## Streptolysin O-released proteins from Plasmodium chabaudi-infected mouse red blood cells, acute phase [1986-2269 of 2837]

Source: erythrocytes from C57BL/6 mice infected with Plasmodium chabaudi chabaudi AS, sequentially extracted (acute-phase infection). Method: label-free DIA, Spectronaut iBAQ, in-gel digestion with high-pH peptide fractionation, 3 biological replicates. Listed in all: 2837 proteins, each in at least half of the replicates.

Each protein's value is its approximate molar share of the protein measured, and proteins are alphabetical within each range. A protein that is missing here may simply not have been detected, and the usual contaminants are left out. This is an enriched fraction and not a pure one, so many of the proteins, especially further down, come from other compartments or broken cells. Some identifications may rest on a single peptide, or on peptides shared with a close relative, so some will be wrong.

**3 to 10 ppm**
- Aak1 (AP2-associated protein kinase 1) from Mus musculus
- Abhd14b (Putative protein-lysine deacylase ABHD14B) from Mus musculus
- Acss2 (Acetyl-coenzyme A synthetase, cytoplasmic) from Mus musculus
- Actr1a/Actr1b (Alpha-centractin) from Mus musculus
- Acy1 (Aminoacylase-1) from Mus musculus
- Agfg2 (Arf-GAP domain and FG repeat-containing protein 2) from Mus musculus
- Ankrd13a (Ankyrin repeat domain-containing protein 13A) from Mus musculus
- Arfgap1 (ADP-ribosylation factor GTPase-activating protein 1) from Mus musculus
- Atp6v1c1 (V-type proton ATPase subunit C 1) from Mus musculus
- Bag5 (BAG family molecular chaperone regulator 5) from Mus musculus
- Brox (BRO1 domain-containing protein BROX) from Mus musculus
- Calu (Calumenin) from Mus musculus
- Cdv3 (Protein CDV3) from Mus musculus
- Cnbp (CCHC-type zinc finger nucleic acid binding protein) from Mus musculus
- Copa (Coatomer subunit alpha) from Mus musculus
- Copg2 (Coatomer subunit gamma-2) from Mus musculus
- Csad (Cysteine sulfinic acid decarboxylase) from Mus musculus
- Cul4a (Cullin-4A) from Mus musculus
- Diaph1 (Protein diaphanous homolog 1) from Mus musculus
- Dis3l2 (DIS3-like exonuclease 2) from Mus musculus
- Dnajb11 (DnaJ homolog subfamily B member 11) from Mus musculus
- Dohh (Deoxyhypusine hydroxylase) from Mus musculus
- Fcsk (L-fucose kinase) from Mus musculus
- Fgfr1op2 (FGFR1 oncogene partner 2 homolog) from Mus musculus
- Fhod1 (FH1/FH2 domain-containing protein 1) from Mus musculus
- Fmr1 (Fragile X messenger ribonucleoprotein 1) from Mus musculus
- Fyb1 (FYN-binding protein 1) from Mus musculus
- Gdpgp1 (GDP-D-glucose phosphorylase 1) from Mus musculus
- Gmpr (GMP reductase 1) from Mus musculus
- Gpcpd1 (Glycerophosphocholine phosphodiesterase GPCPD1) from Mus musculus
- Grpel1 (GrpE protein homolog 1, mitochondrial) from Mus musculus
- Hbs1l (HBS1-like protein) from Mus musculus
- Herc4 (Probable E3 ubiquitin-protein ligase HERC4) from Mus musculus
- Herc6 (E3 ISG15--protein ligase Herc6) from Mus musculus
- Inf2 (Inverted formin-2) from Mus musculus
- Lmna (Prelamin-A/C) from Mus musculus
- Lypla1 (Acyl-protein thioesterase 1) from Mus musculus
- Mapk1/Mapk3 (Mitogen-activated protein kinase 1) from Mus musculus
- Mapk14 (Mitogen-activated protein kinase 14) from Mus musculus
- Mapk9 (Mitogen-activated protein kinase 9) from Mus musculus
- Minpp1 (Multiple inositol polyphosphate phosphatase 1) from Mus musculus
- Mob4 (MOB-like protein phocein) from Mus musculus
- Mrpl1 (Large ribosomal subunit protein uL1m) from Mus musculus
- Mtpn (Myotrophin) from Mus musculus
- Mug1 (Murinoglobulin-1) from Mus musculus
- Naa10 (N-alpha-acetyltransferase 10) from Mus musculus
- Nucb1 (Nucleobindin-1) from Mus musculus
- PCHAS_0105400 (protein KIC1, putative) from Plasmodium chabaudi
- PCHAS_0109300 (RNA-binding protein 25, putative) from Plasmodium chabaudi
- PCHAS_0204300 (Niemann-Pick type C1-related protein, putative) from Plasmodium chabaudi
- PCHAS_0208200 (conserved protein, unknown function) from Plasmodium chabaudi
- PCHAS_0211900 (ribosome biogenesis protein BRX1, putative) from Plasmodium chabaudi
- PCHAS_0305500 (conserved Plasmodium protein, unknown function) from Plasmodium chabaudi
- PCHAS_0313900 (acyl-CoA synthetase, putative) from Plasmodium chabaudi
- PCHAS_0318300 (Plasmodium exported protein, unknown function) from Plasmodium chabaudi
- PCHAS_0517100 (early transcribed membrane protein) from Plasmodium chabaudi
- PCHAS_0517400 (WD repeat-containing protein 70, putative) from Plasmodium chabaudi
- PCHAS_0522200 (conserved Plasmodium protein, unknown function) from Plasmodium chabaudi
- PCHAS_0604300 (threonylcarbamoyl-AMP synthase, putative) from Plasmodium chabaudi
- PCHAS_0614000 (conserved Plasmodium protein, unknown function) from Plasmodium chabaudi
- PCHAS_0717800 (mediator of RNA polymerase II transcription subunit 7, putative) from Plasmodium chabaudi
- PCHAS_0809100 (prefoldin-like protein, putative) from Plasmodium chabaudi
- PCHAS_0817900 (methyltransferase, putative) from Plasmodium chabaudi
- PCHAS_0828700 (RNA-binding protein, putative) from Plasmodium chabaudi
- PCHAS_0901200 (CCR4-NOT transcription complex subunit 1, putative) from Plasmodium chabaudi
- PCHAS_0901500 (syntaxin, putative) from Plasmodium chabaudi
- PCHAS_0905100 (pescadillo homolog, putative) from Plasmodium chabaudi
- PCHAS_1001400 (conserved Plasmodium protein, unknown function) from Plasmodium chabaudi
- PCHAS_1003700 (protein transport protein Sec24B, putative) from Plasmodium chabaudi
- PCHAS_1008600 (protein phosphatase PPM1, putative) from Plasmodium chabaudi
- PCHAS_1010600 (ribonuclease H2 subunit B, putative) from Plasmodium chabaudi
- PCHAS_1024000 (splicing factor 3B subunit 4, putative) from Plasmodium chabaudi
- PCHAS_1024100 (YTH domain-containing protein 1, putative) from Plasmodium chabaudi
- PCHAS_1028100 (Btz domain-containing protein, putative) from Plasmodium chabaudi
- PCHAS_1028900 (mRNA-capping enzyme subunit alpha, putative) from Plasmodium chabaudi
- PCHAS_1101300 (chromatin assembly factor 1 subunit A, putative) from Plasmodium chabaudi
- PCHAS_1131500 (NLI interacting factor-like phosphatase, putative) from Plasmodium chabaudi
- PCHAS_1205600 (conserved Plasmodium protein, unknown function) from Plasmodium chabaudi
- PCHAS_1212400 (conserved Plasmodium protein, unknown function) from Plasmodium chabaudi
- PCHAS_1214100 (FAD synthetase, putative) from Plasmodium chabaudi
- PCHAS_1246200 (conserved Plasmodium protein, unknown function) from Plasmodium chabaudi
- PCHAS_1307800 (AP-3 complex subunit mu, putative) from Plasmodium chabaudi
- PCHAS_1319000 (rhoptry neck protein 2, putative) from Plasmodium chabaudi
- PCHAS_1332600 (serine/threonine protein phosphatase UIS2, putative) from Plasmodium chabaudi
- PCHAS_1337000 (shewanella-like protein phosphatase 1, putative) from Plasmodium chabaudi
- PCHAS_1344500 (SNARE protein, putative) from Plasmodium chabaudi
- PCHAS_1360500 (phosphoenolpyruvate carboxykinase, putative) from Plasmodium chabaudi
- PCHAS_1361200 (UDP-N-acetylglucosamine pyrophosphorylase, putative) from Plasmodium chabaudi
- PCHAS_1361700 (TLD domain-containing protein, putative) from Plasmodium chabaudi
- PCHAS_1369500 (U3 small nucleolar RNA-associated protein 15, putative) from Plasmodium chabaudi
- PCHAS_1419700 (conserved Plasmodium protein, unknown function) from Plasmodium chabaudi
- PCHAS_1422600 (conserved Plasmodium protein, unknown function) from Plasmodium chabaudi
- PCHAS_1426200 (CS domain protein, putative) from Plasmodium chabaudi
- PCHAS_1428300 (cullin-1, putative) from Plasmodium chabaudi
- PCHAS_1442600 (VAC14 domain-containing protein, putative) from Plasmodium chabaudi
- PCHAS_1452800 (pre-mRNA-splicing factor SYF1, putative) from Plasmodium chabaudi
- Pi4k2b (Phosphatidylinositol 4-kinase type 2-beta) from Mus musculus
- Pi4ka (Phosphatidylinositol 4-kinase alpha) from Mus musculus
- Pkp1 (Plakophilin-1) from Mus musculus
- Ppp2r5b (Serine/threonine-protein phosphatase 2A 56 kDa regulatory subunit beta isoform) from Mus musculus
- Ppp6r1 (Serine/threonine-protein phosphatase 6 regulatory subunit 1) from Mus musculus
- Prkab1 (5'-AMP-activated protein kinase subunit beta-1) from Mus musculus
- Pros1 (Vitamin K-dependent protein S) from Mus musculus
- Pym1 (Partner of Y14 and mago) from Mus musculus
- Q91V76 (Ester hydrolase C11orf54 homolog) from Mus musculus
- Rab3gap1 (Rab3 GTPase-activating protein catalytic subunit) from Mus musculus
- Rnf126 (E3 ubiquitin-protein ligase RNF126) from Mus musculus
- Rock1 (Rho-associated protein kinase 1) from Mus musculus
- Rock2 (Rho-associated protein kinase 2) from Mus musculus
- Rps28 (Small ribosomal subunit protein eS28) from Mus musculus
- Scly (Selenocysteine lyase) from Mus musculus
- Selp (P-selectin) from Mus musculus
- Sema4b (Semaphorin-4B) from Mus musculus
- Septin11 (Septin-11) from Mus musculus
- Sh3tc2 (SH3 domain and tetratricopeptide repeat-containing protein 2) from Mus musculus
- Slc25a40 (Mitochondrial glutathione transporter SLC25A40) from Mus musculus
- Slc7a6os (Probable RNA polymerase II nuclear localization protein SLC7A6OS) from Mus musculus
- Slk (STE20-like serine/threonine-protein kinase) from Mus musculus
- Smyd5 (Protein-lysine N-trimethyltransferase SMYD5) from Mus musculus
- Tpmt (Thiopurine S-methyltransferase) from Mus musculus
- Twf2 (Twinfilin-2) from Mus musculus
- Ubash3b (Ubiquitin-associated and SH3 domain-containing protein B) from Mus musculus
- Ube2z (Ubiquitin-conjugating enzyme E2 Z) from Mus musculus
- Usp24 (Ubiquitin carboxyl-terminal hydrolase 24) from Mus musculus
- Wdr48 (WD repeat-containing protein 48) from Mus musculus
- Wipi1 (WD repeat domain phosphoinositide-interacting protein 1) from Mus musculus
- Zyg11a (Protein zyg-11 homolog A) from Mus musculus

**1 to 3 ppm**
- Abraxas2 (BRISC complex subunit Abraxas 2) from Mus musculus
- Afmid (Kynurenine formamidase) from Mus musculus
- Ankfy1 (Rabankyrin-5) from Mus musculus
- Anxa1 (Annexin A1) from Mus musculus
- Ap3m1 (AP-3 complex subunit mu-1) from Mus musculus
- Ap3s1 (AP-3 complex subunit sigma-1) from Mus musculus
- Arf4 (ADP-ribosylation factor 4) from Mus musculus
- Arl1 (ADP-ribosylation factor-like protein 1) from Mus musculus
- Aven (Cell death regulator Aven) from Mus musculus
- Bpnt1 (3'(2'),5'-bisphosphate nucleotidase 1) from Mus musculus
- Brcc3 (Lys-63-specific deubiquitinase BRCC36) from Mus musculus
- Cacybp (Calcyclin-binding protein) from Mus musculus
- Cbr2 (Carbonyl reductase [NADPH] 2) from Mus musculus
- Cers2 (Ceramide synthase 2) from Mus musculus
- Ciao2a (Cytosolic iron-sulfur assembly component 2A) from Mus musculus
- Cope (Coatomer subunit epsilon) from Mus musculus
- Cp (Ceruloplasmin) from Mus musculus
- CRK2 (Cyclin-dependent kinase 2 homolog) from Plasmodium chabaudi
- Csnk2a2 (Casein kinase II subunit alpha') from Mus musculus
- Ctbp1 (C-terminal-binding protein 1) from Mus musculus
- Ctps2 (CTP synthase 2) from Mus musculus
- Dlg1 (Disks large homolog 1) from Mus musculus
- Dnaja1 (DnaJ homolog subfamily A member 1) from Mus musculus
- Echdc1 (Ethylmalonyl-CoA decarboxylase) from Mus musculus
- Eea1 (Early endosome antigen 1) from Mus musculus
- Eno3 (Beta-enolase) from Mus musculus
- Enoph1 (Enolase-phosphatase E1) from Mus musculus
- Ephx2 (Bifunctional epoxide hydrolase 2) from Mus musculus
- Galm (Galactose mutarotase) from Mus musculus
- Get4 (Golgi to ER traffic protein 4 homolog) from Mus musculus
- Gins3 (DNA replication complex GINS protein PSF3) from Mus musculus
- Glrx (Glutaredoxin-1) from Mus musculus
- Gphn (Gephyrin) from Mus musculus
- Gsk3a (Glycogen synthase kinase-3 alpha) from Mus musculus
- Hcls1 (Hematopoietic lineage cell-specific protein) from Mus musculus
- Ifi35 (Interferon-induced 35 kDa protein homolog) from Mus musculus
- Inpp5k (Inositol polyphosphate 5-phosphatase K) from Mus musculus
- Kpna6 (Importin subunit alpha-7) from Mus musculus
- Lsm14a (Protein LSM14 homolog A) from Mus musculus
- Magt1 (Dolichyl-diphosphooligosaccharide--protein glycosyltransferase subunit MAGT1) from Mus musculus
- Map2k4 (Dual specificity mitogen-activated protein kinase kinase 4) from Mus musculus
- Mindy1 (Ubiquitin carboxyl-terminal hydrolase MINDY-1) from Mus musculus
- Mmaa (Methylmalonic aciduria type A homolog, mitochondrial) from Mus musculus
- Mms19 (MMS19 nucleotide excision repair protein homolog) from Mus musculus
- Mob2 (MOB kinase activator 2) from Mus musculus
- Myo1c (Unconventional myosin-Ic) from Mus musculus
- Naa25 (N-alpha-acetyltransferase 25, NatB auxiliary subunit) from Mus musculus
- Nccrp1 (F-box only protein 50) from Mus musculus
- Npepl1 (Probable aminopeptidase NPEPL1) from Mus musculus
- Npm1 (Nucleophosmin) from Mus musculus
- PCHAS_0105500 (RNA-binding protein, putative) from Plasmodium chabaudi
- PCHAS_0112400 (AP-3 complex subunit beta, putative) from Plasmodium chabaudi
- PCHAS_0112600 (syntaxin-binding protein, putative) from Plasmodium chabaudi
- PCHAS_0113600 (fam-a protein) from Plasmodium chabaudi
- PCHAS_0206100 (FtsJ-like methyltransferase, putative) from Plasmodium chabaudi
- PCHAS_0213400 (fam-a protein) from Plasmodium chabaudi
- PCHAS_0302400 (fam-a protein) from Plasmodium chabaudi
- PCHAS_0316500 (E2F-associated phosphoprotein, putative) from Plasmodium chabaudi
- PCHAS_0400900 (erythrocyte membrane antigen 1) from Plasmodium chabaudi
- PCHAS_0408400 (N2227-like protein, putative) from Plasmodium chabaudi
- PCHAS_0415200 (kinetochore protein NUF2, putative) from Plasmodium chabaudi
- PCHAS_0415900 (Maf-like protein, putative) from Plasmodium chabaudi
- PCHAS_0504300 (RNA-binding protein 34, putative) from Plasmodium chabaudi
- PCHAS_0505000 (N-acetyltransferase, GNAT family, putative) from Plasmodium chabaudi
- PCHAS_0513300 (WD repeat-containing protein, putative) from Plasmodium chabaudi
- PCHAS_0514200 (pre-mRNA-splicing factor ATP-dependent RNA helicase PRP22, putative) from Plasmodium chabaudi
- PCHAS_0517000 (S-adenosylmethionine decarboxylase/ornithine decarboxylase, putative) from Plasmodium chabaudi
- PCHAS_0615600 (PDCD2 domain-containing protein, putative) from Plasmodium chabaudi
- PCHAS_0718300 (polyribonucleotide 5'-hydroxyl-kinase Clp1, putative) from Plasmodium chabaudi
- PCHAS_0719700 (phosphatidylglycerophosphate synthase, putative) from Plasmodium chabaudi
- PCHAS_0720900 (conserved Plasmodium protein, unknown function) from Plasmodium chabaudi
- PCHAS_0802600 (HECT-type E3 ubiquitin ligase UT, putative) from Plasmodium chabaudi
- PCHAS_0803500 (inositol-phosphate phosphatase, putative) from Plasmodium chabaudi
- PCHAS_0811400 (helicase SKI2W, putative) from Plasmodium chabaudi
- PCHAS_0824000 (conserved Plasmodium protein, unknown function) from Plasmodium chabaudi
- PCHAS_0831600 (peptidyl-prolyl cis-trans isomerase, putative) from Plasmodium chabaudi
- PCHAS_0905400 (IWS1-like protein, putative) from Plasmodium chabaudi
- PCHAS_0918400 (conserved Plasmodium protein, unknown function) from Plasmodium chabaudi
- PCHAS_0919200 (calcium-dependent protein kinase 7, putative) from Plasmodium chabaudi
- PCHAS_0922000 (XTBD domain-containing protein, putative) from Plasmodium chabaudi
- PCHAS_0923300 (tRNA (guanine-N(7)-)-methyltransferase, putative) from Plasmodium chabaudi
- PCHAS_0924000 (conserved Plasmodium protein, unknown function) from Plasmodium chabaudi
- PCHAS_0924800 (CCR4-NOT transcription complex subunit 2, putative) from Plasmodium chabaudi
- PCHAS_0928500 (structural maintenance of chromosomes protein 1, putative) from Plasmodium chabaudi
- PCHAS_1002000 (ubiquitin specific protease, putative) from Plasmodium chabaudi
- PCHAS_1003500 (6-cysteine protein P41, putative) from Plasmodium chabaudi
- PCHAS_1015200 (acid phosphatase, putative) from Plasmodium chabaudi
- PCHAS_1016000 (diphthamide biosynthesis protein 2, putative) from Plasmodium chabaudi
- PCHAS_1041400 (fam-a protein) from Plasmodium chabaudi
- PCHAS_1106100 (transcription factor 25, putative) from Plasmodium chabaudi
- PCHAS_1109100 (phosphatidylinositol 4-kinase, putative) from Plasmodium chabaudi
- PCHAS_1109200 (conserved protein, unknown function) from Plasmodium chabaudi
- PCHAS_1113000 (secreted ookinete protein, putative) from Plasmodium chabaudi
- PCHAS_1117700 (conserved protein, unknown function) from Plasmodium chabaudi
- PCHAS_1125400 (ankyrin-repeat protein, putative) from Plasmodium chabaudi
- PCHAS_1128100 (cullin-like protein, putative) from Plasmodium chabaudi
- PCHAS_1133900 (Sas10 domain-containing protein, putative) from Plasmodium chabaudi
- PCHAS_1134900 (riboflavin kinase, putative) from Plasmodium chabaudi
- PCHAS_1138200 (conserved Plasmodium protein, unknown function) from Plasmodium chabaudi
- PCHAS_1203400 (RNA-binding protein, putative) from Plasmodium chabaudi
- PCHAS_1213700 (transcriptional coactivator ADA2, putative) from Plasmodium chabaudi
- PCHAS_1214800 (tubulin binding cofactor c, putative) from Plasmodium chabaudi
- PCHAS_1215300 (Rab3 GTPase-activating protein non-catalytic subunit, putative) from Plasmodium chabaudi
- PCHAS_1223200 (AP-3 complex subunit delta, putative) from Plasmodium chabaudi
- PCHAS_1224200 (YEATS domain-containing protein, putative) from Plasmodium chabaudi
- PCHAS_1227400 (DNA repair and recombination protein RAD54, putative) from Plasmodium chabaudi
- PCHAS_1235600 (mediator of RNA polymerase II transcription subunit 17, putative) from Plasmodium chabaudi
- PCHAS_1236000 (CDC73 domain-containing protein, putative) from Plasmodium chabaudi
- PCHAS_1305600 (cleavage and polyadenylation specificity factor subunit 3, putative) from Plasmodium chabaudi
- PCHAS_1321000 (RNA-binding protein, putative) from Plasmodium chabaudi
- PCHAS_1339200 (diacylglycerol kinase, putative) from Plasmodium chabaudi
- PCHAS_1350700 (conserved Plasmodium protein, unknown function) from Plasmodium chabaudi
- PCHAS_1355600 (1-deoxy-D-xylulose 5-phosphate synthase, putative) from Plasmodium chabaudi
- PCHAS_1362400 (conserved Plasmodium protein, unknown function) from Plasmodium chabaudi
- PCHAS_1365700 (elongation factor Tu, putative) from Plasmodium chabaudi
- PCHAS_1367200 (GPN-loop GTPase, putative) from Plasmodium chabaudi
- PCHAS_1369100 (conserved Plasmodium protein, unknown function) from Plasmodium chabaudi
- PCHAS_1370800 (fam-a protein) from Plasmodium chabaudi
- PCHAS_1408100 (TOM1-like protein, putative) from Plasmodium chabaudi
- PCHAS_1409300 (mRNA-decapping enzyme 2, putative) from Plasmodium chabaudi
- PCHAS_1415600 (conserved protein, unknown function) from Plasmodium chabaudi
- PCHAS_1430700 (bromodomain protein 2, putative) from Plasmodium chabaudi
- PCHAS_1430900 (mediator of RNA polymerase II transcription subunit 18, putative) from Plasmodium chabaudi
- PCHAS_1437300 (pre-mRNA-processing factor 17, putative) from Plasmodium chabaudi
- PCHAS_1454500 (periodic tryptophan protein 1, putative) from Plasmodium chabaudi
- PCHAS_1456700 (3-hydroxyisobutyryl-CoA hydrolase, putative) from Plasmodium chabaudi
- PCHAS_1457500 (ATP-dependent RNA helicase DBP9, putative) from Plasmodium chabaudi
- Pdia2 (Protein disulfide-isomerase A2) from Mus musculus
- Pdxp (Chronophin) from Mus musculus
- Pfkp (ATP-dependent 6-phosphofructokinase, platelet type) from Mus musculus
- Phactr4 (Phosphatase and actin regulator 4) from Mus musculus
- Plcl2 (Inactive phospholipase C-like protein 2) from Mus musculus
- Ppp2r5c (Serine/threonine-protein phosphatase 2A 56 kDa regulatory subunit gamma isoform) from Mus musculus
- Ptdss2 (Phosphatidylserine synthase 2) from Mus musculus
- Pwp1 (Periodic tryptophan protein 1 homolog) from Mus musculus
- Rbbp4 (Histone-binding protein RBBP4) from Mus musculus
- Rnf213 (E3 ubiquitin-protein ligase RNF213) from Mus musculus
- Rraga (Ras-related GTP-binding protein A) from Mus musculus
- S100a14 (Protein S100-A14) from Mus musculus
- Sdcbp (Syntenin-1) from Mus musculus
- Sec31a (Protein transport protein Sec31A) from Mus musculus
- Sh3bgrl (Adapter Sh3bgrl) from Mus musculus
- Skic8 (Superkiller complex protein 8) from Mus musculus
- Smap2 (Stromal membrane-associated protein 2) from Mus musculus
- Srp54 (Signal recognition particle subunit SRP54) from Mus musculus
- Syk (Tyrosine-protein kinase SYK) from Mus musculus
- Tbce (Tubulin-specific chaperone E) from Mus musculus
- Tnpo2 (Transportin-2) from Mus musculus
- Trip13 (Pachytene checkpoint protein 2 homolog) from Mus musculus
- Trnt1 (CCA tRNA nucleotidyltransferase 1, mitochondrial) from Mus musculus
- Txndc5 (Thioredoxin domain-containing protein 5) from Mus musculus
- Ubap2l (Ubiquitin-associated protein 2-like) from Mus musculus
- Ubxn7 (UBX domain-containing protein 7) from Mus musculus
- Upf1 (Regulator of nonsense transcripts 1) from Mus musculus
- Usp19 (Ubiquitin carboxyl-terminal hydrolase 19) from Mus musculus
- Vps4a (Vacuolar protein sorting-associated protein 4A) from Mus musculus
- Zmpste24 (CAAX prenyl protease 1 homolog) from Mus musculus